Nasp – Nuclear autoantigenic sperm protein, Rattus norvegicus [Q66HD3]

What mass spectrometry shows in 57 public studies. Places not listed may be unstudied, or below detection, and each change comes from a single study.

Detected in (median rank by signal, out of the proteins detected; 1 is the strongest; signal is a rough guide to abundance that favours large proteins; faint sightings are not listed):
* spermatids	no. 8 of 4200 (1 study)
* spermatocytes	no. 12 of 4300 (1 study)
* heart primordium	no. 28 of 7200 (1 study)
* primitive heart tube	no. 70 of 7100 (1 study)
* Sertoli cells	no. 63 of 4400 (1 study)
* testis	no. 68 of 3000 (4 studies, 58 to 100)
* INS-1 832/13 cells	no. 200 of 3200 (1 study)
* thymus	no. 290 of 3800 (1 study)
* INS-1 cells	no. 400 of 5000 (1 study)
* oligodendrocyte precursor cells	no. 380 of 3400 (1 study)
* R28 cells	no. 570 of 4200 (1 study)
* astrocytes	no. 540 of 3700 (1 study)
* spleen	no. 460 of 2600 (1 study)
* INS-1E cells	no. 720 of 6300 (2 studies, 270 to 1200)
* cardiomyocytes	no. 680 of 3500 (4 studies, 530 to 910)
* RCS cells	no. 690 of 3400 (1 study)
* cortical neurons	no. 700 of 3300 (2 studies, 620 to 770)
* PC12 cells	no. 870 of 3700 (2 studies, 420 to 1300)
* atrial cardiomyocytes	no. 950 of 4400 (1 study)
* C6 cells	no. 530 of 1300 (1 study)
* ovary	no. 820 of 2400 (1 study)
* NR8383 cells	no. 1400 of 6000 (1 study)
* cardiac fibroblasts	no. 980 of 2800 (1 study)
* cardiomyocyte-neuron co-culture	no. 1100 of 2500 (1 study)
* lung	no. 1700 of 5100 (3 studies, 1400 to 2400)
* cultured neuronal cells	no. 2000 of 6300 (1 study)
* heart ventricle	no. 1200 of 2100 (1 study)
* liver	no. 1500 of 3300 (5 studies, 1500 to 3100)
* neurointermediate lobe of pituitary	no. 2700 of 7400 (2 studies, 2000 to 3500)
* submandibular gland	no. 2200 of 4700 (1 study)
* brain	no. 1900 of 3200 (3 studies, 880 to 5600)
* lateral septum	no. 2200 of 3800 (1 study)
* kidney	no. 2900 of 6200 (4 studies, 1700 to 4000)
* bone marrow mesenchymal stromal cells	no. 3200 of 7300 (1 study)
* left atrium	no. 2900 of 5600 (1 study)
* heart	no. 2900 of 5400 (4 studies, 1200 to 3900)
* right atrium	no. 3000 of 5700 (1 study)
* spinal cord	no. 3100 of 5500 (4 studies, 1700 to 4700)
* right ventricle	no. 3100 of 5300 (1 study)
* hippocampus	no. 3900 of 8000 (3 studies, 2800 to 4700)
* left ventricle	no. 3400 of 5400 (1 study)
* frontal cortex	no. 4200 of 6700 (1 study)
* glomerulus	no. 4000 of 6200 (1 study)
* kidney tubules	no. 4000 of 5900 (1 study)

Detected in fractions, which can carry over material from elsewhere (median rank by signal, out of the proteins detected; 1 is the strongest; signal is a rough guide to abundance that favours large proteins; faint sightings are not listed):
* INS-1E cells, cytoplasm	no. 520 of 6800 (1 study)

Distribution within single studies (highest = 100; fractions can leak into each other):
* testis 100, spleen 16, lung 3, liver 3, down to brain 1
* testis 100, lung 3, kidney 2, skeletal muscle 1
* fractions of INS-1E cells: cytoplasm 100, whole 31, membranes 3, nucleus 1

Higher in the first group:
* 3 days of differentiation vs undifferentiated myoblasts — membrane-enriched fraction of rat L6 myoblast cell line differentiated into myotubes — 1.4× (n=3)
* 7-day myotubes vs undifferentiated myoblasts — membrane-enriched fraction of rat L6 myoblast cell line differentiated into myotubes — 1.5× (n=3)

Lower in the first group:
* angiotumoroid (tumor cells plus microvascular fragments) vs microvascular fragment spheroid — angiotumoroids of primary rat breast tumor cells co-cultured with adipose-derived microvascular fragments in low-attachment culture vs spheroids of rat adipose-derived microvascular fragments grown in low-attachment culture — 1.6× (n=4)
* 6 days of differentiation vs undifferentiated — primary oligodendrocyte precursor cells from neonatal rat cortex, differentiated in culture — 2.4× (n=2)

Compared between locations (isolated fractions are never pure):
* cardiac fibroblasts vs cardiomyocytes — Rattus norvegicus — 2.3× lower (n=3)
* defect callus with scaffold vs contralateral bone, non-diabetic rats, 21 days — femoral bone tissue of rats — 1.6× lower (n=4)
* defect callus with scaffold vs contralateral bone, diabetic rats, 21 days — femoral bone tissue of rats — 1.6× lower (n=4)
* cytoplasm vs total lysate — Rattus norvegicus INS-1E cells — 2.5× higher (n=3)
* membrane fraction vs total lysate — Rattus norvegicus INS-1E cells — 13× lower (n=3)
* nucleus vs total lysate — Rattus norvegicus INS-1E cells — 24× lower (n=3)
* lung vs kidney — Rattus norvegicus — 1.5× higher (n=4)
* testis vs liver, both fresh frozen — Rattus norvegicus — 39× higher (n=4)
* testis vs kidney — Rattus norvegicus — 54× higher (n=4)